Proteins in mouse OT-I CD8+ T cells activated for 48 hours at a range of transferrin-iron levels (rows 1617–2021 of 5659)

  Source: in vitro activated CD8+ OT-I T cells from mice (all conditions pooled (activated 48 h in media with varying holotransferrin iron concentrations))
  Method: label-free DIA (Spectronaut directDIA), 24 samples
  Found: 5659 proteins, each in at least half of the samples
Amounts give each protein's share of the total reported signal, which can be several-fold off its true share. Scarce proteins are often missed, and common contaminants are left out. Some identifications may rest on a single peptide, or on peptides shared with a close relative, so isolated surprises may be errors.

gene	name	amount (ppm)
Mcu	Calcium uniporter protein, mitochondrial	51
Eif2b3	Eukaryotic translation initiation factor 2B, subunit 3	51
Nosip	Nitric oxide synthase-interacting protein	51
Prps1	Ribose-phosphate pyrophosphokinase 1	51
Mlec	Malectin	51
Suz12	Polycomb protein Suz12	51
Cfdp1	Craniofacial development protein 1	51
Gatd3	Glutamine amidotransferase-like class 1 domain-containing protein 3, mitochondrial	51
Fkbp5	Peptidyl-prolyl cis-trans isomerase FKBP5	51
Trmt2a	tRNA (uracil-5-)-methyltransferase homolog A	51
Shmt1	Serine hydroxymethyltransferase, cytosolic	51
Gpx1	Glutathione peroxidase 1	51
Prim1	DNA primase small subunit	51
Hmmr	Hyaluronan mediated motility receptor	51
Pold3	DNA polymerase delta subunit 3	50
Mfap1a/Mfap1b	Microfibrillar-associated protein 1A	50
Pitpnb	Phosphatidylinositol transfer protein beta isoform	50
Ppp6r1	Serine/threonine-protein phosphatase 6 regulatory subunit 1	50
Polr2c	DNA-directed RNA polymerase II subunit RPB3	50
Ncapd3	Condensin-2 complex subunit D3	50
Gna13	Guanine nucleotide-binding protein subunit alpha-13	50
Znf593	Zinc finger protein 593	50
Tmx3	Protein disulfide-isomerase TMX3	50
Memo1	Protein MEMO1	50
Nup43	Nucleoporin Nup43	50
Emc1	ER membrane protein complex subunit 1	50
Ifi204	Interferon-activable protein 204	50
Wasf2	Actin-binding protein WASF2	50
Mrpl4	Large ribosomal subunit protein uL4m	50
Ncbp2	Nuclear cap-binding protein subunit 2	50
Ufl1	E3 UFM1-protein ligase 1	50
Nufip2	FMR1-interacting protein NUFIP2	50
Cox6a1	Cytochrome c oxidase subunit 6A1, mitochondrial	50
Arhgap30	Rho GTPase-activating protein 30	50
Dcaf1	DDB1- and CUL4-associated factor 1	49
Itgb2	Integrin beta-2	49
Acp1	Low molecular weight phosphotyrosine protein phosphatase	49
Cops6	COP9 signalosome complex subunit 6	49
Ttc27	Tetratricopeptide repeat protein 27	49
Cc2d1b	Coiled-coil and C2 domain-containing protein 1B	49
Cnot3	CCR4-NOT transcription complex subunit 3	49
Irf2bp2	Interferon regulatory factor 2-binding protein 2	49
Tma7	Translation machinery-associated protein 7	49
Plk1	Serine/threonine-protein kinase PLK1	49
Slirp	SRA stem-loop-interacting RNA-binding protein, mitochondrial	49
Ddx41	Probable ATP-dependent RNA helicase DDX41	49
Polr1e	DNA-directed RNA polymerase I subunit RPA49	49
Vbp1	Prefoldin subunit 3	49
Mcts1	Malignant T-cell-amplified sequence 1	49
Scamp3	Secretory carrier-associated membrane protein 3	49
Ubxn1	UBX domain-containing protein 1	49
Lrrfip1	Leucine-rich repeat flightless-interacting protein 1	49
Cdca8	Borealin	48
Zcchc8	Zinc finger CCHC domain-containing protein 8	48
Tbc1d15	TBC1 domain family member 15	48
Washc5	WASH complex subunit 5	48
Ncapg2	Condensin-2 complex subunit G2	48
Adnp	Activity-dependent neuroprotector homeobox protein	48
Arl8a	ADP-ribosylation factor-like protein 8A	48
Rbpj	Recombining binding protein suppressor of hairless	48
Add3	Gamma-adducin	48
Brd2	Bromodomain-containing protein 2	48
Tmed10	Transmembrane emp24 domain-containing protein 10	48
Cep55	Centrosomal protein of 55 kDa	48
Akap8	A-kinase anchor protein 8	48
Dnajc11	DnaJ homolog subfamily C member 11	48
Sae1	SUMO-activating enzyme subunit 1	48
Tbl2	Transducin beta-like protein 2	48
Usp36	Ubiquitin carboxyl-terminal hydrolase 36	48
Arglu1	Arginine and glutamate-rich protein 1	48
Wars1	Tryptophan--tRNA ligase, cytoplasmic	48
Rab1b	Ras-related protein Rab-1B	48
Ctbp1	C-terminal-binding protein 1	48
Cpsf7	Cleavage and polyadenylation specificity factor subunit 7	48
Cotl1	Coactosin-like protein	48
Chd8	Chromodomain-helicase-DNA-binding protein 8	48
Taf10	Transcription initiation factor TFIID subunit 10	48
Psmd9	26S proteasome non-ATPase regulatory subunit 9	47
Rpap3	RNA polymerase II-associated protein 3	47
Hirip3	HIRA-interacting protein 3	47
Arhgef6	Rho guanine nucleotide exchange factor 6	47
Nras	GTPase NRas	47
Fam162a	Protein FAM162A	47
Ube2n	Ubiquitin-conjugating enzyme E2 N	47
Ppie	Peptidyl-prolyl cis-trans isomerase E	47
Pafah1b1	Platelet-activating factor acetylhydrolase IB subunit beta	47
Slc16a1	Monocarboxylate transporter 1	47
Esyt2	Extended synaptotagmin-2	47
Iap	IgE-binding protein	47
Clec16a	Protein CLEC16A	47
Dus3l	tRNA-dihydrouridine(47) synthase [NAD(P)(+)]-like	47
Cwc15	Spliceosome-associated protein CWC15 homolog	47
Mrpl46	Large ribosomal subunit protein mL46	47
Hdac2	Histone deacetylase 2	47
Mrpl13	Large ribosomal subunit protein uL13m	47
Fyb1	FYN-binding protein 1	47
Chtop	Chromatin target of PRMT1 protein	47
Cd8a	T-cell surface glycoprotein CD8 alpha chain	47
Slamf1	Signaling lymphocytic activation molecule	47
Hspbp1	Hsp70-binding protein 1	47
Mrps26	Small ribosomal subunit protein mS26	46
Tax1bp1	Tax1-binding protein 1 homolog	46
Vps33a	Vacuolar protein sorting-associated protein 33A	46
Sec16a	Protein transport protein Sec16A	46
LRWD1	Leucine-rich repeat and WD repeat-containing protein 1	46
Gtf2e1	General transcription factor IIE subunit 1	46
Clpx	ATP-dependent clpX-like chaperone, mitochondrial	46
Ankrd44	Serine/threonine-protein phosphatase 6 regulatory ankyrin repeat subunit B	46
Exosc1	Exosome complex component CSL4	46
Ankrd17	Ankyrin repeat domain-containing protein 17	46
Nol9	Polynucleotide 5'-hydroxyl-kinase NOL9	46
Anxa7	Annexin A7	46
Ints4	Integrator complex subunit 4	46
Pfdn1	Prefoldin subunit 1	46
Ppil4	Peptidyl-prolyl cis-trans isomerase-like 4	46
Vdac3	Non-selective voltage-gated ion channel VDAC3	46
Ptma	Prothymosin alpha	45
Eif2b5	Translation initiation factor eIF2B subunit epsilon	45
Stoml2	Stomatin-like protein 2, mitochondrial	45
Syf2	Pre-mRNA-splicing factor SYF2	45
Mical1	[F-actin]-monooxygenase MICAL1	45
Tarbp1	tRNA (guanosine(18)-2'-O)-methyltransferase TARBP1	45
Fyttd1	UAP56-interacting factor	45
Cox7c	Cytochrome c oxidase subunit 7C, mitochondrial	45
Mrpl45	Large ribosomal subunit protein mL45	45
Zpr1	Zinc finger protein ZPR1	45
Echs1	Enoyl-CoA hydratase, mitochondrial	45
Armc6	Armadillo repeat-containing protein 6	44
Ttn	Titin	44
Thoc6	THO complex subunit 6 homolog	44
Strbp	Spermatid perinuclear RNA-binding protein	44
Hibadh	3-hydroxyisobutyrate dehydrogenase, mitochondrial	44
Ccnt1	Cyclin-T1	44
Eps15	Epidermal growth factor receptor substrate 15	44
Ythdf2	YTH domain-containing family protein 2	44
Mdc1	Mediator of DNA damage checkpoint protein 1	44
Unc45a	Protein unc-45 homolog A	44
Gng5	Guanine nucleotide-binding protein G(I)/G(S)/G(O) subunit gamma-5	44
Dcp1a	mRNA-decapping enzyme 1A	44
Elovl1	Very long chain fatty acid elongase 1	44
Mtor	Serine/threonine-protein kinase mTOR	44
Itgb1	Integrin beta-1	44
Gnai3	Guanine nucleotide-binding protein G(i) subunit alpha-3	44
Dync1i2	Cytoplasmic dynein 1 intermediate chain 2	44
Cnpy2	Protein canopy homolog 2	44
Nploc4	Nuclear protein localization protein 4 homolog	44
Tgtp2/Tgtp1	T-cell-specific guanine nucleotide triphosphate-binding protein 2	44
Cd2ap	CD2-associated protein	44
Rpl37	Large ribosomal subunit protein eL37	44
Msto1	Protein misato homolog 1	44
Pgam1	Phosphoglycerate mutase 1	44
Pfdn6	Prefoldin subunit 6	44
Vti1a	Vesicle transport through interaction with t-SNAREs homolog 1A	43
Ppig	Peptidyl-prolyl cis-trans isomerase G	43
Mrps16	Small ribosomal subunit protein bS16m	43
Rigi	Antiviral innate immune response receptor RIG-I	43
Fkbp8	Peptidyl-prolyl cis-trans isomerase FKBP8	43
Kcnab2	Voltage-gated potassium channel subunit beta-2	43
Tmed5	Transmembrane emp24 domain-containing protein 5	43
Eno2	Gamma-enolase	43
Atm	Serine-protein kinase ATM	43
Mtx1	Metaxin-1	43
Fsaf1	40S small subunit processome assembly factor 1	43
Chaf1b	Chromatin assembly factor 1 subunit B	43
Spcs3	Signal peptidase complex subunit 3	43
Ndufb5	NADH dehydrogenase [ubiquinone] 1 beta subcomplex subunit 5, mitochondrial	43
Edc3	Enhancer of mRNA-decapping protein 3	43
Trmt10c	tRNA methyltransferase 10 homolog C	43
Zw10	Centromere/kinetochore protein zw10 homolog	43
Stxbp2	Syntaxin-binding protein 2	43
Ptrh2	Peptidyl-tRNA hydrolase 2, mitochondrial	43
Snrpc	U1 small nuclear ribonucleoprotein C	42
Gnl3l	Guanine nucleotide-binding protein-like 3-like protein	42
Paxbp1	PAX3- and PAX7-binding protein 1	42
Ppp6r3	Serine/threonine-protein phosphatase 6 regulatory subunit 3	42
Isy1	Pre-mRNA-splicing factor ISY1 homolog	42
Pwp1	Periodic tryptophan protein 1 homolog	42
Arl8b	ADP-ribosylation factor-like protein 8B	42
Mcat	Malonyl-CoA-acyl carrier protein transacylase, mitochondrial	42
Ctsa	Lysosomal protective protein	42
Sec13	Protein SEC13 homolog	42
Otud4	OTU domain-containing protein 4	42
Cyrib	CYFIP-related Rac1 interactor B	42
Pum2	Pumilio homolog 2	42
Ints7	Integrator complex subunit 7	42
Ctsd	Cathepsin D	42
Lsg1	Large subunit GTPase 1 homolog	42
Nfs1	Cysteine desulfurase	42
Zranb2	Zinc finger Ran-binding domain-containing protein 2	42
Sh2d3c	SH2 domain-containing protein 3C	42
Orc1	Origin recognition complex subunit 1	42
Pcf11	Pre-mRNA cleavage complex 2 protein Pcf11	42
Casp3	Caspase-3	41
Kif22	Kinesin-like protein KIF22	41
Ndufaf2	NADH dehydrogenase [ubiquinone] 1 alpha subcomplex assembly factor 2	41
Ilk	Scaffold protein ILK	41
Arpp19	cAMP-regulated phosphoprotein 19	41
Apool	MICOS complex subunit Mic27	41
Mia3	Transport and Golgi organization protein 1 homolog	41
Scaf11	SR-related CTD-associated factor 11	41
Lpcat3	Lysophospholipid acyltransferase 5	41
Ppil2	RING-type E3 ubiquitin-protein ligase PPIL2	41
Atf3	Cyclic AMP-dependent transcription factor ATF-3	41
Zng1	Zinc-regulated GTPase metalloprotein activator 1	41
Cnot9	CCR4-NOT transcription complex subunit 9	41
Ap3d1	AP-3 complex subunit delta-1	41
Tmed9	Transmembrane emp24 domain-containing protein 9	41
Agps	Alkyldihydroxyacetonephosphate synthase, peroxisomal	41
Zc3h14	Zinc finger CCCH domain-containing protein 14	41
Gimap9	GTPase IMAP family member 9	41
Klhdc4	Kelch domain-containing protein 4	41
Lrch4	Leucine-rich repeat and calponin homology domain-containing protein 4	41
Papola	Poly(A) polymerase alpha	40
Pfdn5	Prefoldin subunit 5	40
Prkacb	cAMP-dependent protein kinase catalytic subunit beta	40
Rtf1	RNA polymerase-associated protein RTF1 homolog	40
Poldip2	Polymerase delta-interacting protein 2	40
Fkbp15	FK506-binding protein 15	40
Clasp2	CLIP-associating protein 2	40
Abcb7	Iron-sulfur clusters transporter ABCB7, mitochondrial	40
Fdxr	NADPH:adrenodoxin oxidoreductase, mitochondrial	40
Mlh1	DNA mismatch repair protein Mlh1	40
Aak1	AP2-associated protein kinase 1	40
Sec61g	Protein transport protein Sec61 subunit gamma	40
Ccnh	Cyclin-H	40
Rmdn3	Regulator of microtubule dynamics protein 3	40
Tmprss13	Transmembrane protease serine 13	40
Mrpl44	Large ribosomal subunit protein mL44	39
Cd2bp2	CD2 antigen cytoplasmic tail-binding protein 2	39
Yars2	Tyrosine--tRNA ligase, mitochondrial	39
Rbm7	RNA-binding protein 7	39
Armc8	Armadillo repeat-containing protein 8	39
Mrpl50	Large ribosomal subunit protein mL50	39
Cops3	COP9 signalosome complex subunit 3	39
Myo9b	Unconventional myosin-IXb	39
Fkbp1a	Peptidyl-prolyl cis-trans isomerase FKBP1A	39
Tacc3	Transforming acidic coiled-coil-containing protein 3	39
Mrpl17	Large ribosomal subunit protein bL17m	39
Cd200	OX-2 membrane glycoprotein	39
Uqcrq	Cytochrome b-c1 complex subunit 8	39
Smc5	Structural maintenance of chromosomes protein 5	39
Usp4	Ubiquitin carboxyl-terminal hydrolase 4	39
Dnajb6	DnaJ homolog subfamily B member 6	39
Osbp	Oxysterol-binding protein 1	39
Mrpl47	Large ribosomal subunit protein uL29m	39
Cops5	COP9 signalosome complex subunit 5	39
Dido1	Death-inducer obliterator 1	39
Skic3	Superkiller complex protein 3	39
Rpp30	Ribonuclease P protein subunit p30	39
Acot7	Cytosolic acyl coenzyme A thioester hydrolase	39
Ube2m	NEDD8-conjugating enzyme Ubc12	39
Iqgap2	Ras GTPase-activating-like protein IQGAP2	39
Nsdhl	Sterol-4-alpha-carboxylate 3-dehydrogenase, decarboxylating	39
Psmb9	Proteasome subunit beta type-9	39
Hadh	Hydroxyacyl-coenzyme A dehydrogenase, mitochondrial	39
Cdc23	Cell division cycle protein 23 homolog	39
Ltn1	E3 ubiquitin-protein ligase listerin	39
Runx2	Runt-related transcription factor 2	39
Mrpl19	Large ribosomal subunit protein bL19m	39
Scd2	Stearoyl-CoA desaturase 2	38
Tmsb10	Thymosin beta-10	38
Ahcyl2	Putative adenosylhomocysteinase 3	38
Dennd2d	DENN domain-containing protein 2D	38
Oga	Protein O-GlcNAcase	38
Bcat2	Branched-chain-amino-acid aminotransferase, mitochondrial	38
Chordc1	Cysteine and histidine-rich domain-containing protein 1	38
S100a11	Protein S100-A11	38
Ppp2r1b	Serine/threonine-protein phosphatase 2A 65 kDa regulatory subunit A beta isoform	38
Sh3gl1	Endophilin-A2	38
Smarcb1	SWI/SNF-related matrix-associated actin-dependent regulator of chromatin subfamily B member 1	38
Chmp4b	Charged multivesicular body protein 4b	38
Eps15l1	Epidermal growth factor receptor substrate 15-like 1	38
Atp6v1e1	V-type proton ATPase subunit E 1	38
Surf4	Surfeit locus protein 4	38
Ppp1r18	Phostensin	38
Lamtor1	Ragulator complex protein LAMTOR1	38
Themis	Protein THEMIS	38
Smndc1	Survival of motor neuron-related-splicing factor 30	38
Nkrf	NF-kappa-B-repressing factor	38
Kri1	Protein KRI1 homolog	38
Rbm5	RNA-binding protein 5	38
Cdk12	Cyclin-dependent kinase 12	38
Nmd3	60S ribosomal export protein NMD3	38
Pdcd6	Programmed cell death protein 6	38
IntS13	Integrator complex subunit 13	38
Acsl1	Long-chain-fatty-acid--CoA ligase 1	38
Gnl1	Guanine nucleotide-binding protein-like 1	38
Hectd1	E3 ubiquitin-protein ligase HECTD1	38
Lnpk	Endoplasmic reticulum junction formation protein lunapark	38
Stat5a	Signal transducer and activator of transcription 5A	37
Chlsn	Cholesin	37
Dnpep	Aspartyl aminopeptidase	37
Scfd1	Sec1 family domain-containing protein 1	37
Gimap4	GTPase IMAP family member 4	37
Cbx1	Chromobox protein homolog 1	37
Clasp1	CLIP-associating protein 1	37
Usp24	Ubiquitin carboxyl-terminal hydrolase 24	37
Uqcr10	Cytochrome b-c1 complex subunit 9	37
Rad23b	UV excision repair protein RAD23 homolog B	37
Mrps15	Small ribosomal subunit protein uS15m	37
Ptprcap	Protein tyrosine phosphatase receptor type C-associated protein	37
Htatsf1	17S U2 SnRNP complex component HTATSF1	37
Sri	Sorcin	37
Bola2	BolA-like protein 2	37
Polr1g	DNA-directed RNA polymerase I subunit RPA34	37
Pdcd10	Programmed cell death protein 10	37
Syne3	Nesprin-3	37
Thumpd3	tRNA (guanine(6)-N(2))-methyltransferase THUMP3	37
Ndufb11	NADH dehydrogenase [ubiquinone] 1 beta subcomplex subunit 11, mitochondrial	37
Slc25a1	Tricarboxylate transport protein, mitochondrial	37
Gpkow	G-patch domain and KOW motifs-containing protein	36
Nup58	Nucleoporin p58/p45	36
Selenoh	Selenoprotein H	36
Sfxn3	Sideroflexin-3	36
Cdkn2aip	CDKN2A-interacting protein	36
Pmm2	Phosphomannomutase 2	36
Lrrc40	Leucine-rich repeat-containing protein 40	36
Cd6	T-cell differentiation antigen CD6	36
Ap1g2	AP-1 complex subunit gamma-like 2	36
Prkcq	Protein kinase C theta type	36
Elp2	Elongator complex protein 2	36
Mrpl40	Large ribosomal subunit protein mL40	36
Clpb	Mitochondrial disaggregase	36
Arf6	ADP-ribosylation factor 6	36
Mark2	Serine/threonine-protein kinase MARK2	36
Rpf1	Ribosome production factor 1	36
Mrps23	Small ribosomal subunit protein mS23	36
Ube2v1	Ubiquitin-conjugating enzyme E2 variant 1	36
Epb41	Protein 4.1	36
Chd1l	Chromodomain-helicase-DNA-binding protein 1-like	36
Ddx31	ATP-dependent DNA helicase DDX31	36
Wtap	Pre-mRNA-splicing regulator WTAP	36
Chek1	Serine/threonine-protein kinase Chk1	36
Def6	Differentially expressed in FDCP 6	36
Mrps9	Small ribosomal subunit protein uS9m	36
Ylpm1	YLP motif-containing protein 1	36
Aip	AH receptor-interacting protein	36
Nufip1	FMR1-interacting protein NUFIP1	36
Cpne1	Copine-1	36
Mecp2	Methyl-CpG-binding protein 2	36
Apaf1	Apoptotic protease-activating factor 1	35
Pdcd5	Programmed cell death protein 5	35
Ppp4c	Serine/threonine-protein phosphatase 4 catalytic subunit	35
Trmt1l	tRNA (guanine(27)-N(2))-dimethyltransferase	35
Actr1a	Alpha-centractin	35
Dhrs4	Dehydrogenase/reductase SDR family member 4	35
Carm1	Histone-arginine methyltransferase CARM1	35
Cisd2	CDGSH iron-sulfur domain-containing protein 2	35
Xrn1	5'-3' exoribonuclease 1	35
Arfgef2	Brefeldin A-inhibited guanine nucleotide-exchange protein 2	35
Ythdf1	YTH domain-containing family protein 1	35
Clp1	Polyribonucleotide 5'-hydroxyl-kinase Clp1	35
Rps6ka3	Ribosomal protein S6 kinase alpha-3	35
Mettl16	RNA N(6)-adenosine-methyltransferase METTL16	35
Yy1	Transcriptional repressor protein YY1	35
Nusap1	Nucleolar and spindle-associated protein 1	35
Uso1	General vesicular transport factor p115	35
Ints5	Integrator complex subunit 5	35
Ctsc	Dipeptidyl peptidase 1	35
Sms	Spermine synthase	35
Fxr2	RNA-binding protein FXR2	35
Ube3a	Ubiquitin-protein ligase E3A	35
Cwc27	Spliceosome-associated protein CWC27 homolog	35
Dtymk	Thymidylate kinase	35
Pcnp	PEST proteolytic signal-containing nuclear protein	35
Ly9	T-lymphocyte surface antigen Ly-9	35
Dbt	Lipoamide acyltransferase component of branched-chain alpha-keto acid dehydrogenase complex, mitochondrial	35
Grsf1	G-rich sequence factor 1	35
Vps29	Vacuolar protein sorting-associated protein 29	35
Pdxdc1	Pyridoxal-dependent decarboxylase domain-containing protein 1	35
Zc3h4	Zinc finger CCCH domain-containing protein 4	35
M6pr	Cation-dependent mannose-6-phosphate receptor	34
Hypk	Huntingtin-interacting protein K	34
Scaf4	SR-related and CTD-associated factor 4	34
Lypla1	Acyl-protein thioesterase 1	34
Armc10	Armadillo repeat-containing protein 10	34
Dpf2	Zinc finger protein ubi-d4	34
Cmpk1	UMP-CMP kinase	34
Sh2d2a	SH2 domain-containing protein 2A	34
Ndufs8	NADH dehydrogenase [ubiquinone] iron-sulfur protein 8, mitochondrial	34
Q9D937	Uncharacterized protein C11orf98 homolog	34
Dnajb1	DnaJ homolog subfamily B member 1	34
Agk	Acylglycerol kinase, mitochondrial	34
Fam50a	Protein FAM50A	34
Aars2	Alanine--tRNA ligase, mitochondrial	34
Golgb1	Golgi autoantigen, golgin subfamily b, macrogolgin 1	34
Golga5	Golgin subfamily A member 5	34
Wdr77	Methylosome protein WDR77	34
Lrba	Lipopolysaccharide-responsive and beige-like anchor protein	34
Qki	KH domain-containing RNA-binding protein QKI	34
Erp44	Endoplasmic reticulum resident protein 44	34
Llph	Protein LLP homolog	34
Atp6ap1	V-type proton ATPase subunit S1	34
Etfdh	Electron transfer flavoprotein-ubiquinone oxidoreductase, mitochondrial	34
Golga3	Golgin subfamily A member 3	34
Gtf2h4	General transcription factor IIH subunit 4	34
Parvg	Gamma-parvin	34
Ndufa12	NADH dehydrogenase [ubiquinone] 1 alpha subcomplex subunit 12	34
Lgals1	Galectin-1	34
Coa3	Cytochrome c oxidase assembly factor 3 homolog, mitochondrial	34
Ddx55	ATP-dependent RNA helicase DDX55	33
Ripk1	Receptor-interacting serine/threonine-protein kinase 1	33
Rela	Transcription factor p65	33
Unc13d	Protein unc-13 homolog D	33
Pcca	Propionyl-CoA carboxylase alpha chain, mitochondrial	33